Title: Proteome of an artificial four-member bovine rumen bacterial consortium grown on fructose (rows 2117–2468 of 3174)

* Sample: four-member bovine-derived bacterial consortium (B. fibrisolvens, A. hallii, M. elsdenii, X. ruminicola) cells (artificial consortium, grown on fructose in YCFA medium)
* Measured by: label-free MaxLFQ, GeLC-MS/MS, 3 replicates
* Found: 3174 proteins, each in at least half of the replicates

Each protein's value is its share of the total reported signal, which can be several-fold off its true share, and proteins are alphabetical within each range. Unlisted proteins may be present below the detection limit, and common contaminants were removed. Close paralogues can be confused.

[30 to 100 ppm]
* AVO73863.1 (thiamine-binding protein) from Megasphaera elsdenii
* AVO74041.1 (hypothetical protein C6362_03250) from Megasphaera elsdenii
* AVO74164.1 (RNA-binding S4 domain-containing protein) from Megasphaera elsdenii
* AVO74327.1 (DNA-binding response regulator) from Megasphaera elsdenii
* AVO74367.1 (FAD-binding oxidoreductase) from Megasphaera elsdenii
* AVO74429.1 (50S ribosomal protein L16) from Megasphaera elsdenii
* AVO74578.1 (rRNA pseudouridine synthase) from Megasphaera elsdenii
* AVO74651.1 (hypothetical protein C6362_06760) from Megasphaera elsdenii
* AVO74673.1 (KH domain-containing protein) from Megasphaera elsdenii
* AVO74789.1 (UDP-N-acetylmuramate--L-alanine ligase) from Megasphaera elsdenii
* AVO74803.1 (phenylalanine--tRNA ligase subunit alpha) from Megasphaera elsdenii
* AVO74813.1 (alanine--tRNA ligase) from Megasphaera elsdenii
* AVO74829.1 (hypothetical protein C6362_07730) from Megasphaera elsdenii
* AVO74894.1 (transcriptional repressor) from Megasphaera elsdenii
* AVO74994.1 (DNA-binding response regulator) from Megasphaera elsdenii
* AVO74997.1 (SAM-dependent methyltransferase) from Megasphaera elsdenii
* AVO75268.1 (N-acetylmuramoyl-L-alanine amidase) from Megasphaera elsdenii
* AVO75345.1 (Hsp33 family molecular chaperone HslO) from Megasphaera elsdenii
* AVO75422.1 (NAD(P)H-dependent oxidoreductase) from Megasphaera elsdenii
* AVO75487.1 (Asp-tRNA(Asn)/Glu-tRNA(Gln) amidotransferase subunit GatB) from Megasphaera elsdenii
* AVO75539.1 (16S rRNA (adenine(1518)-N(6)/adenine(1519)-N(6))-dimethyltransferase RsmA) from Megasphaera elsdenii
* AVO75603.1 (hypothetical protein C6362_05830) from Megasphaera elsdenii
* AVO75633.1 (DUF370 domain-containing protein) from Megasphaera elsdenii
* CCC72489.1 (peptidyl-tRNA hydrolase) from Megasphaera elsdenii
* CS1A02G217200.1
* CS1B02G369100.1
* CS4A02G217100.1.cds1
* CS5A02G118900.1
* CS6A02G213700.1
* CS6B02G164700.2
* CS7A02G098300.1.cds1
* SHH02165.1 (DNA topoisomerase-3) from Butyrivibrio fibrisolvens
* SHH02806.1 (1,4-alpha-glucan branching enzyme) from Butyrivibrio fibrisolvens
* SHH03451.1 (probable rRNA maturation factor) from Butyrivibrio fibrisolvens
* SHH04490.1 (2-phosphosulfolactate phosphatase) from Butyrivibrio fibrisolvens
* SHH13006.1 (TPR repeat) from Butyrivibrio fibrisolvens
* SHH48978.1 (Tocopherol cyclase) from Butyrivibrio fibrisolvens
* SHH66976.1 (phosphinothricin acetyltransferase) from Butyrivibrio fibrisolvens
* SHH68899.1 (transcriptional regulator, TetR family) from Butyrivibrio fibrisolvens
* SHH82864.1 (DNA-directed RNA polymerase, subunit RPC12/RpoP, contains C4-type Zn-finger) from Butyrivibrio fibrisolvens
* SHH84405.1 (lactoylglutathione lyase) from Butyrivibrio fibrisolvens
* SHH85416.1 (Sugar phosphate isomerase/epimerase) from Butyrivibrio fibrisolvens
* SHH85492.1 (L-ascorbate metabolism protein UlaG, beta-lactamase superfamily) from Butyrivibrio fibrisolvens
* SHH88436.1 (protein of unknown function) from Butyrivibrio fibrisolvens
* SHH88728.1 (tRNA dimethylallyltransferase) from Butyrivibrio fibrisolvens
* SHH89690.1 (Response regulator receiver domain-containing protein) from Butyrivibrio fibrisolvens
* SHH93109.1 (hypothetical protein SAMN02745229_01207) from Butyrivibrio fibrisolvens
* SHH94460.1 (pyridoxine kinase) from Butyrivibrio fibrisolvens
* SHI11162.1 (protein-tyrosine phosphatase) from Butyrivibrio fibrisolvens
* SHI12623.1 (AAA domain (dynein-related subfamily)) from Butyrivibrio fibrisolvens
* SHI12681.1 (hypothetical protein SAMN02745229_01553) from Butyrivibrio fibrisolvens
* SHI15886.1 (basic membrane protein A) from Butyrivibrio fibrisolvens
* SHI16710.1 (beta-galactosidase) from Butyrivibrio fibrisolvens
* SHI17533.1 (2-C-methyl-D-erythritol 4-phosphate cytidylyltransferase) from Butyrivibrio fibrisolvens
* SHI18800.1 (fibro-slime domain-containing protein/pilin isopeptide linkage domain-containing protein) from Butyrivibrio fibrisolvens
* SHI19987.1 (LacI family transcriptional regulator) from Butyrivibrio fibrisolvens
* SHI20600.1 (Predicted O-methyltransferase YrrM) from Butyrivibrio fibrisolvens
* SHI20865.1 (DNA polymerase-3 subunit gamma/tau) from Butyrivibrio fibrisolvens
* SHI21850.1 (Endo-1,4-beta-xylanase, GH35 family) from Butyrivibrio fibrisolvens
* SHI21902.1 (alpha-glucosidase) from Butyrivibrio fibrisolvens
* SHI22963.1 (Holliday junction DNA helicase subunit RuvA) from Butyrivibrio fibrisolvens
* SHI24066.1 (segregation and condensation protein B) from Butyrivibrio fibrisolvens
* SHI25352.1 (ribonuclease-3 family protein) from Butyrivibrio fibrisolvens
* SHI25403.1 (hypothetical protein SAMN02745229_02442) from Butyrivibrio fibrisolvens
* SHI25418.1 (two component transcriptional regulator, LytTR family) from Butyrivibrio fibrisolvens
* SHI26015.1 (cobalt/nickel transport system ATP-binding protein) from Butyrivibrio fibrisolvens
* SHI26048.1 (DNA-binding response regulator, OmpR family, contains REC and winged-helix (wHTH) domain) from Butyrivibrio fibrisolvens
* SHI26962.1 (SSU ribosomal protein S12P) from Butyrivibrio fibrisolvens
* SHI27933.1 (Ribosomal protein S18 acetylase RimI) from Butyrivibrio fibrisolvens
* SHI28415.1 (acetolactate synthase-1/2/3 large subunit) from Butyrivibrio fibrisolvens
* SHI42343.1 (oligopeptide transport system ATP-binding protein) from Butyrivibrio fibrisolvens
* SHI43537.1 (starch phosphorylase) from Butyrivibrio fibrisolvens
* SHI46116.1 (D-methionine transport system ATP-binding protein) from Butyrivibrio fibrisolvens
* SHI48752.1 (Protein of unknown function) from Butyrivibrio fibrisolvens
* SHI52092.1 (UPF0042 nucleotide-binding protein) from Butyrivibrio fibrisolvens
* SHI52809.1 (ADP-ribose pyrophosphatase) from Butyrivibrio fibrisolvens
* SHI56425.1 (YidC/Oxa1 family membrane protein insertase) from Butyrivibrio fibrisolvens
* SHI59941.1 (DNA repair protein RecN (Recombination protein N)) from Butyrivibrio fibrisolvens
* SHI66830.1 (FMN-dependent NADH-azoreductase) from Butyrivibrio fibrisolvens
* SHI70698.1 (LacI family transcriptional regulator) from Butyrivibrio fibrisolvens
* SHI72926.1 (hypothetical protein SAMN02745229_03534) from Butyrivibrio fibrisolvens
* SHI73367.1 (formate/nitrite transporter) from Butyrivibrio fibrisolvens
* SHI75023.1 (DNA-binding transcriptional regulator, GntR family) from Butyrivibrio fibrisolvens
* SHI76424.1 (hypothetical protein SAMN02745229_03593) from Butyrivibrio fibrisolvens
* SHI77702.1 (zinc-ribbon domain-containing protein) from Butyrivibrio fibrisolvens
* SHI88303.1 (WxcM-like, C-terminal) from Butyrivibrio fibrisolvens
* SHI89870.1 (uncharacterized protein SAMN02745229_03801) from Butyrivibrio fibrisolvens
* SHI93735.1 (ABC-type sugar transport system, permease component) from Butyrivibrio fibrisolvens
* SHI94580.1 (diaminopimelate decarboxylase) from Butyrivibrio fibrisolvens
* SHI96615.1 (N-6 DNA Methylase) from Butyrivibrio fibrisolvens
* SHI98181.1 (ATP-dependent Clp protease ATP-binding subunit ClpB) from Butyrivibrio fibrisolvens
* SHJ07803.1 (Acetyltransferase (GNAT) family protein) from Butyrivibrio fibrisolvens
* WP_005344638.1 (50S ribosomal protein L13)
* WP_013063018.1 (NAD(P)H-dependent oxidoreductase) from Prevotella ruminicola
* WP_013063020.1 (7-cyano-7-deazaguanine synthase QueC)
* WP_013063123.1 (DNA cytosine methyltransferase) from Prevotella ruminicola
* WP_013063202.1 (imidazole glycerol phosphate synthase subunit HisF) from Prevotella ruminicola
* WP_013063208.1 (50S ribosomal protein L30)
* WP_013063234.1 (F0F1 ATP synthase subunit gamma)
* WP_013063493.1 (4-hydroxy-3-methylbut-2-enyl diphosphate reductase)
* WP_013063494.1 (polyprenyl synthetase family protein)
* WP_013063551.1 (9-O-acetylesterase)
* WP_013063674.1 (DUF5110 domain-containing protein) from Prevotella ruminicola
* WP_013063840.1 (dUTP diphosphatase)
* WP_013063858.1 (N-acetyl-gamma-glutamyl-phosphate reductase)
* WP_013063899.1 (glycoside hydrolase family 92 protein) from Prevotella ruminicola
* WP_013063977.1 (formate C-acetyltransferase)
* WP_013064057.1 (4Fe-4S binding protein) from Prevotella ruminicola
* WP_013064086.1 (pseudouridine synthase)
* WP_013064202.1 (molecular chaperone HtpG)
* WP_013064206.1 (hypothetical protein)
* WP_013064234.1 (signal recognition particle-docking protein FtsY) from Prevotella ruminicola
* WP_013064249.1 (acetylornithine carbamoyltransferase) from Prevotella ruminicola
* WP_013064268.1 (DUF1232 domain-containing protein)
* WP_013064410.1 (5'-methylthioadenosine/S-adenosylhomocysteine nucleosidase) from Prevotella ruminicola
* WP_013064486.1 (mannitol dehydrogenase family protein) from Prevotella ruminicola
* WP_013064564.1 (DUF1573 domain-containing protein)
* WP_013064604.1 (nucleotidyltransferase) from Prevotella ruminicola
* WP_013064606.1 (Mrp/NBP35 family ATP-binding protein) from Prevotella ruminicola
* WP_013064623.1 ((E)-4-hydroxy-3-methylbut-2-enyl-diphosphate synthase) from Prevotella ruminicola
* WP_013064666.1 (NAD-dependent DNA ligase LigA) from Prevotella ruminicola
* WP_013064746.1 (23S rRNA (uracil(1939)-C(5))-methyltransferase RlmD) from Prevotella ruminicola
* WP_013064883.1 (S46 family peptidase) from Prevotella ruminicola
* WP_013065089.1 (family 20 glycosylhydrolase) from Prevotella ruminicola
* WP_013065238.1 (TonB-dependent receptor) from Prevotella ruminicola
* WP_013065403.1 (uroporphyrinogen decarboxylase) from Prevotella ruminicola
* WP_013065474.1 (peptidylprolyl isomerase)
* WP_013065532.1 (signal recognition particle protein)
* WP_013065557.1 (AMP-binding protein) from Prevotella ruminicola
* WP_013065658.1 (family 43 glycosylhydrolase) from Prevotella ruminicola
* WP_013065688.1 (LruC domain-containing protein) from Prevotella ruminicola
* WP_013065696.1 (methylmalonyl Co-A mutase-associated GTPase MeaB) from Prevotella ruminicola
* WP_014015032.1 (HAD family hydrolase) from Megasphaera elsdenii
* WP_014015279.1 (uracil-DNA glycosylase family protein) from Megasphaera elsdenii
* WP_041385524.1 (hypothetical protein) from Prevotella ruminicola
* WP_041385886.1 (LruC domain-containing protein) from Prevotella ruminicola
* WP_041386013.1 (hypothetical protein) from Prevotella ruminicola
* WP_041386238.1 (TonB-dependent receptor) from Prevotella ruminicola
* WP_041386261.1 (quinolinate synthase NadA)
* WP_049769224.1 (S41 family peptidase) from Prevotella ruminicola
* WP_071821857.1 (aminotransferase class I/II-fold pyridoxal phosphate-dependent enzyme) from Megasphaera elsdenii
* WP_096240831.1 (glycyl radical protein)
* WP_096241301.1 (diol dehydratase small subunit) from Anaerobutyricum hallii
* WP_143010881.1 (hypothetical protein)
* WP_143040081.1 (TolC family protein) from Prevotella ruminicola
* WP_143040091.1 (family 20 glycosylhydrolase) from Prevotella ruminicola
* WP_148214897.1 (peptidase S41) from Prevotella ruminicola
* xyn10D-fae1A (Endo-1,4-beta-xylanase/feruloyl esterase) from Xylanibacter ruminicola

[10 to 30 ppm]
* AVO73541.1 (hypothetical protein C6362_00440) from Megasphaera elsdenii
* AVO73549.1 (hypothetical protein C6362_00480) from Megasphaera elsdenii
* AVO73560.1 (bifunctional riboflavin kinase/FAD synthetase) from Megasphaera elsdenii
* AVO73595.1 ((deoxy)nucleoside triphosphate pyrophosphohydrolase) from Megasphaera elsdenii
* AVO73614.1 (ATP-dependent Clp protease ATP-binding subunit) from Megasphaera elsdenii
* AVO73622.1 (ferredoxin) from Megasphaera elsdenii
* AVO73679.1 (DUF296 domain-containing protein) from Megasphaera elsdenii
* AVO73729.1 (enoyl-CoA hydratase/isomerase family protein) from Megasphaera elsdenii
* AVO73873.1 (hypothetical protein C6362_02310) from Megasphaera elsdenii
* AVO73893.1 (polysaccharide deacetylase family protein) from Megasphaera elsdenii
* AVO73908.1 (tRNA (guanosine(46)-N7)-methyltransferase TrmB) from Megasphaera elsdenii
* AVO74021.1 (acyl carrier protein) from Megasphaera elsdenii
* AVO74025.1 (AMP-binding protein) from Megasphaera elsdenii
* AVO74080.1 (50S ribosomal protein L33) from Megasphaera elsdenii
* AVO74115.1 (hydrogenase formation protein HypD) from Megasphaera elsdenii
* AVO74129.1 (3-oxoacid CoA-transferase) from Megasphaera elsdenii
* AVO74261.1 (YgeY family selenium metabolism-linked hydrolase) from Megasphaera elsdenii
* AVO74352.1 (NYN domain-containing protein) from Megasphaera elsdenii
* AVO74363.1 (hypothetical protein C6362_05105) from Megasphaera elsdenii
* AVO74575.1 (ribonuclease Y) from Megasphaera elsdenii
* AVO74613.1 (HAD family phosphatase) from Megasphaera elsdenii
* AVO74629.1 (MogA/MoaB family molybdenum cofactor biosynthesis protein) from Megasphaera elsdenii
* AVO74796.1 (HAD family hydrolase) from Megasphaera elsdenii
* AVO74831.1 (UPF0365 family protein) from Megasphaera elsdenii
* AVO74937.1 (endonuclease III) from Megasphaera elsdenii
* AVO74966.1 (leucine--tRNA ligase) from Megasphaera elsdenii
* AVO75098.1 (type I-C CRISPR-associated protein Cas8c/Csd1) from Megasphaera elsdenii
* AVO75116.1 (glucose-1-phosphate adenylyltransferase) from Megasphaera elsdenii
* AVO75133.1 (hypothetical protein C6362_09410) from Megasphaera elsdenii
* AVO75204.1 (NAD-dependent DNA ligase LigA) from Megasphaera elsdenii
* AVO75246.1 (peptide chain release factor 3) from Megasphaera elsdenii
* AVO75303.1 (hypothetical protein C6362_10305) from Megasphaera elsdenii
* AVO75382.1 (hypothetical protein C6362_10735) from Megasphaera elsdenii
* AVO75523.1 (rod shape-determining protein) from Megasphaera elsdenii
* AVO75554.1 (alpha/beta hydrolase) from Megasphaera elsdenii
* AVO75571.1 (ATP-dependent metallopeptidase FtsH/Yme1/Tma family protein) from Megasphaera elsdenii
* AVO75591.1 (molybdate ABC transporter substrate-binding protein) from Megasphaera elsdenii
* AVO75592.1 (peptidase M48 Ste24p) from Megasphaera elsdenii
* CS1D02G320300.1
* CS2A02G067000.1
* CS2A02G083000.1
* CS2A02G297500.1
* CS2A02G523300.1
* CS3A02G367000.1
* CS5B02G496000.1
* CS5D02G020900.1
* SHH02200.1 (hypothetical protein SAMN02745229_00017) from Butyrivibrio fibrisolvens
* SHH02883.1 (acetolactate synthase, large subunit) from Butyrivibrio fibrisolvens
* SHH03082.1 (queuine tRNA-ribosyltransferase) from Butyrivibrio fibrisolvens
* SHH03328.1 (hypothetical protein SAMN02745229_00046) from Butyrivibrio fibrisolvens
* SHH06540.1 (anti-sigma B factor antagonist) from Butyrivibrio fibrisolvens
* SHH12792.1 (oligopeptide transport system permease protein) from Butyrivibrio fibrisolvens
* SHH13240.1 (hypothetical protein SAMN02745229_00315) from Butyrivibrio fibrisolvens
* SHH13951.1 (hypothetical protein SAMN02745229_00333) from Butyrivibrio fibrisolvens
* SHH45025.1 (ADP-ribose pyrophosphatase YjhB, NUDIX family) from Butyrivibrio fibrisolvens
* SHH45362.1 (twitching motility protein PilT) from Butyrivibrio fibrisolvens
* SHH47725.1 (condensin subunit Smc) from Butyrivibrio fibrisolvens
* SHH48429.1 (signal peptidase I) from Butyrivibrio fibrisolvens
* SHH52133.1 (histidinol-phosphatase (PHP family)) from Butyrivibrio fibrisolvens
* SHH67655.1 (beta-glucosidase) from Butyrivibrio fibrisolvens
* SHH68451.1 (UDPglucose--hexose-1-phosphate uridylyltransferase) from Butyrivibrio fibrisolvens
* SHH69474.1 (Pyridoxamine 5'-phosphate oxidase) from Butyrivibrio fibrisolvens
* SHH69940.1 (carboxynorspermidine decarboxylase) from Butyrivibrio fibrisolvens
* SHH70028.1 (RNA polymerase sigma-70 factor, ECF subfamily) from Butyrivibrio fibrisolvens
* SHH84648.1 (Transglutaminase-like superfamily protein) from Butyrivibrio fibrisolvens
* SHH88580.1 (glycogen operon protein) from Butyrivibrio fibrisolvens
* SHH94243.1 (Predicted component of the ribosome quality control (RQC) complex, YloA/Tae2 family, contains fibronectin-binding (FbpA) and DUF814 domains) from Butyrivibrio fibrisolvens
* SHH94402.1 (carbamoyl-phosphate synthase large subunit) from Butyrivibrio fibrisolvens
* SHI03398.1 (asparagine synthase (glutamine-hydrolysing)) from Butyrivibrio fibrisolvens
* SHI03462.1 (methylmalonyl-CoA epimerase) from Butyrivibrio fibrisolvens
* SHI03760.1 (putative hydrolase of the HAD superfamily) from Butyrivibrio fibrisolvens
* SHI10603.1 (transcriptional regulator, TetR family) from Butyrivibrio fibrisolvens
* SHI11610.1 (hybrid cluster protein-associated redox disulfide domain-containing protein) from Butyrivibrio fibrisolvens
* SHI11878.1 (tRNA (adenine22-N1)-methyltransferase) from Butyrivibrio fibrisolvens
* SHI15143.1 (homoserine O-succinyltransferase) from Butyrivibrio fibrisolvens
* SHI15216.1 (cell division topological specificity factor) from Butyrivibrio fibrisolvens
* SHI15286.1 (hypothetical protein SAMN02745229_01690) from Butyrivibrio fibrisolvens
* SHI15525.1 (flagellar hook protein FlgE) from Butyrivibrio fibrisolvens
* SHI15702.1 (Transcriptional regulator, contains XRE-family HTH domain) from Butyrivibrio fibrisolvens
* SHI15921.1 (GTP pyrophosphokinase) from Butyrivibrio fibrisolvens
* SHI17545.1 (N6-L-threonylcarbamoyladenine synthase) from Butyrivibrio fibrisolvens
* SHI17574.1 (ribosomal-protein-alanine acetyltransferase/tRNA threonylcarbamoyl adenosine modification protein YeaZ,TIGR03725) from Butyrivibrio fibrisolvens
* SHI18591.1 (beta-glucosidase) from Butyrivibrio fibrisolvens
* SHI18719.1 (Endo-1,4-beta-xylanase, GH35 family) from Butyrivibrio fibrisolvens
* SHI18734.1 (ribose-phosphate pyrophosphokinase) from Butyrivibrio fibrisolvens
* SHI18848.1 (nicotinate-nucleotide--dimethylbenzimidazole phosphoribosyltransferase) from Butyrivibrio fibrisolvens
* SHI20131.1 (2-C-methyl-D-erythritol 4-phosphate cytidylyltransferase) from Butyrivibrio fibrisolvens
* SHI20620.1 (ribonuclease J) from Butyrivibrio fibrisolvens
* SHI20717.1 (16S rRNA (uracil1498-N3)-methyltransferase) from Butyrivibrio fibrisolvens
* SHI20843.1 (DNA replication and repair protein RecR) from Butyrivibrio fibrisolvens
* SHI21795.1 (Isopentenyldiphosphate isomerase) from Butyrivibrio fibrisolvens
* SHI23265.1 (radical SAM-linked protein) from Butyrivibrio fibrisolvens
* SHI23314.1 (hypothetical protein SAMN02745229_02270) from Butyrivibrio fibrisolvens
* SHI25025.1 (Transcriptional regulator, contains XRE-family HTH domain) from Butyrivibrio fibrisolvens
* SHI25033.1 (Acetyltransferase (GNAT) family protein) from Butyrivibrio fibrisolvens
* SHI25099.1 (Diadenosine tetraphosphate (Ap4A) hydrolase) from Butyrivibrio fibrisolvens
* SHI25104.1 (ribosomal-protein-alanine N-acetyltransferase) from Butyrivibrio fibrisolvens
* SHI25119.1 (Ribosomal protein S18 acetylase RimI) from Butyrivibrio fibrisolvens
* SHI25315.1 (alanyl-tRNA synthetase) from Butyrivibrio fibrisolvens
* SHI25959.1 (1,4-alpha-glucan branching enzyme) from Butyrivibrio fibrisolvens
* SHI26106.1 (hypothetical protein SAMN02745229_02526) from Butyrivibrio fibrisolvens
* SHI27172.1 (energy-coupling factor transport system ATP-binding protein) from Butyrivibrio fibrisolvens
* SHI27317.1 (hypothetical protein SAMN02745229_02634) from Butyrivibrio fibrisolvens
* SHI27727.1 (diguanylate cyclase (GGDEF) domain-containing protein) from Butyrivibrio fibrisolvens
* SHI27797.1 (GTP-binding protein HflX) from Butyrivibrio fibrisolvens
* SHI28042.1 (NUDIX domain-containing protein) from Butyrivibrio fibrisolvens
* SHI28919.1 (putative TIM-barrel protein, nifR3 family) from Butyrivibrio fibrisolvens
* SHI29443.1 (cell division protease FtsH) from Butyrivibrio fibrisolvens
* SHI31138.1 (dTDP-4-dehydrorhamnose 3,5-epimerase) from Butyrivibrio fibrisolvens
* SHI31434.1 (glucose-1-phosphate cytidylyltransferase) from Butyrivibrio fibrisolvens
* SHI38707.1 (maltose alpha-D-glucosyltransferase/ alpha-amylase) from Butyrivibrio fibrisolvens
* SHI42067.1 (23S rRNA (cytosine1962-C5)-methyltransferase) from Butyrivibrio fibrisolvens
* SHI43040.1 (putative aldouronate transport system substrate-binding protein) from Butyrivibrio fibrisolvens
* SHI50256.1 (glutamate racemase) from Butyrivibrio fibrisolvens
* SHI51560.1 (unsaturated rhamnogalacturonyl hydrolase) from Butyrivibrio fibrisolvens
* SHI52949.1 (HDIG domain-containing protein/prepilin-type processing-associated H-X9-DG domain-containing protein) from Butyrivibrio fibrisolvens
* SHI56149.1 (ribosome-associated protein) from Butyrivibrio fibrisolvens
* SHI59729.1 (1-deoxy-D-xylulose-5-phosphate synthase) from Butyrivibrio fibrisolvens
* SHI62938.1 (hypothetical protein SAMN02745229_03377) from Butyrivibrio fibrisolvens
* SHI66048.1 (hypothetical protein SAMN02745229_03418) from Butyrivibrio fibrisolvens
* SHI66682.1 (ADP-ribose pyrophosphatase) from Butyrivibrio fibrisolvens
* SHI66732.1 (hypothetical protein SAMN02745229_03433) from Butyrivibrio fibrisolvens
* SHI67028.1 (transcriptional regulator, TetR family) from Butyrivibrio fibrisolvens
* SHI70251.1 (two-component system, response regulator YesN) from Butyrivibrio fibrisolvens
* SHI70567.1 (putative N6-adenine-specific DNA methylase) from Butyrivibrio fibrisolvens
* SHI70834.1 (multiple sugar transport system permease protein) from Butyrivibrio fibrisolvens
* SHI72168.1 (nicotinate-nucleotide pyrophosphorylase [carboxylating]) from Butyrivibrio fibrisolvens
* SHI73007.1 (Nucleoside-diphosphate-sugar epimerase) from Butyrivibrio fibrisolvens
* SHI73051.1 (ABC-2 type transport system ATP-binding protein) from Butyrivibrio fibrisolvens
* SHI77806.1 (5-methyltetrahydrofolate--homocysteine methyltransferase) from Butyrivibrio fibrisolvens
* SHI79021.1 (Protein N-acetyltransferase, RimJ/RimL family) from Butyrivibrio fibrisolvens
* SHI90019.1 (single-stranded-DNA-specific exonuclease) from Butyrivibrio fibrisolvens
* SHI94539.1 (amino acid adenylation domain-containing protein) from Butyrivibrio fibrisolvens
* SHI94798.1 (UTP-glucose-1-phosphate uridylyltransferase) from Butyrivibrio fibrisolvens
* SHI95775.1 (glutamine synthetase) from Butyrivibrio fibrisolvens
* SHI97089.1 (hypothetical protein SAMN02745229_03914) from Butyrivibrio fibrisolvens
* SHI98432.1 (CYTH domain-containing protein) from Butyrivibrio fibrisolvens
* SHJ12158.1 (hypothetical protein SAMN02745229_04124, partial) from Butyrivibrio fibrisolvens
* WP_005344623.1 (30S ribosomal protein S11)
* WP_005344954.1 (30S ribosomal protein S7) from Anaerobutyricum hallii
* WP_005347555.1 (50S ribosomal protein L15)
* WP_005350607.1 (phosphoglycerate kinase)
* WP_013062991.1 (YihA family ribosome biogenesis GTP-binding protein)
* WP_013063038.1 (O-acetylhomoserine aminocarboxypropyltransferase/cysteine synthase)
* WP_013063118.1
* WP_013063260.1 (biotin/lipoyl-binding protein)
* WP_013063409.1 (thiamine phosphate synthase)
* WP_013063420.1 (Fe-S cluster assembly protein SufD)
* WP_013063560.1 (methionine--tRNA ligase) from Prevotella ruminicola
* WP_013063649.1 (hypothetical protein) from Prevotella ruminicola
* WP_013063675.1 (DUF1599 domain-containing protein)
* WP_013063748.1 (UDP-glucose/GDP-mannose dehydrogenase family protein) from Prevotella ruminicola
* WP_013063921.1 (uroporphyrinogen-III synthase)
* WP_013063995.1 (alpha-amylase) from Prevotella ruminicola
* WP_013064111.1 (fused gamma-glutamyl-gamma-aminobutyrate hydrolase/peptidase)
* WP_013064223.1 (TonB-dependent receptor) from Prevotella ruminicola
* WP_013064270.1 (bifunctional metallophosphatase/5'-nucleotidase) from Prevotella ruminicola
* WP_013064520.1 (esterase) from Prevotella ruminicola
* WP_013064565.1 (arginine repressor)
* WP_013064578.1 (cytidylate kinase-like family protein)
* WP_013064579.1 (TolC family protein) from Prevotella ruminicola
* WP_013064647.1 (3-dehydroquinate synthase)
* WP_013064703.1 (hypothetical protein) from Prevotella ruminicola
* WP_013064857.1 (imidazole glycerol phosphate synthase subunit HisH) from Prevotella ruminicola
* WP_013064877.1 (50S ribosomal protein L22)
* WP_013064951.1 (UDP-N-acetylglucosamine 1-carboxyvinyltransferase) from Prevotella ruminicola
* WP_013064992.1 (hypothetical protein)
* WP_013065066.1 (threonine aldolase) from Prevotella ruminicola
* WP_013065133.1 (translation initiation factor IF-2) from Prevotella ruminicola
* WP_013065193.1 (DNA-directed RNA polymerase subunit beta)
* WP_013065401.1 (glycoside hydrolase family 5 protein) from Prevotella ruminicola
* WP_013065480.1 (phosphatidylinositol-4-phosphate 5-kinase)
* WP_013065525.1 (SGNH/GDSL hydrolase family protein) from Prevotella ruminicola
* WP_013065617.1 (peptidase T) from Prevotella ruminicola
* WP_013065638.1 (ribonuclease Z) from Prevotella ruminicola
* WP_013065680.1 (TonB-dependent receptor) from Prevotella ruminicola
* WP_014015667.1 (NAD(P)-dependent oxidoreductase) from Megasphaera elsdenii
* WP_014015669.1 (D-sedoheptulose 7-phosphate isomerase) from Megasphaera elsdenii
* WP_014016100.1 (2-amino-4-hydroxy-6-hydroxymethyldihydropteridine diphosphokinase) from Megasphaera elsdenii
* WP_014016489.1 (DUF2344 domain-containing protein) from Megasphaera elsdenii
* WP_021907830.1 (50S ribosomal protein L22)
* WP_028907131.1 (4Fe-4S dicluster domain-containing protein)
* WP_041385512.1 (hypothetical protein) from Prevotella ruminicola
* WP_041385551.1 (hypothetical protein) from Prevotella ruminicola
* WP_041385584.1 (dihydroorotate dehydrogenase electron transfer subunit) from Prevotella ruminicola
* WP_041385626.1 (D-2-hydroxyacid dehydrogenase)
* WP_041385992.1 (4-alpha-glucanotransferase) from Prevotella ruminicola
* WP_041386085.1 (DUF853 family protein) from Prevotella ruminicola
* WP_041386154.1 (DUF5110 domain-containing protein) from Prevotella ruminicola
* WP_041386157.1 (DUF4923 family protein)
* WP_041386216.1 (DUF3237 domain-containing protein)
* WP_041386329.1 (RagB/SusD family nutrient uptake outer membrane protein) from Prevotella ruminicola
* WP_041386701.1 (NUDIX domain-containing protein) from Prevotella ruminicola
* WP_041386736.1 (4-hydroxythreonine-4-phosphate dehydrogenase PdxA)
* WP_049769049.1 (transcription antitermination factor NusB) from Prevotella ruminicola
* WP_074683718.1 (glycoside hydrolase family 92 protein) from Prevotella ruminicola
* WP_074684058.1 (FHA domain-containing protein)
* WP_096238871.1 (phosphoenolpyruvate carboxykinase (ATP))
* WP_096241127.1 (50S ribosomal protein L23)
* WP_139294878.1 (tetratricopeptide repeat protein) from Prevotella ruminicola
* WP_143040089.1 (transglutaminase domain-containing protein) from Prevotella ruminicola
* WP_143040128.1 (DUF4842 domain-containing protein) from Prevotella ruminicola
* WP_143040159.1 (hypothetical protein) from Prevotella ruminicola
* WP_148214896.1 (alpha-N-arabinofuranosidase) from Prevotella ruminicola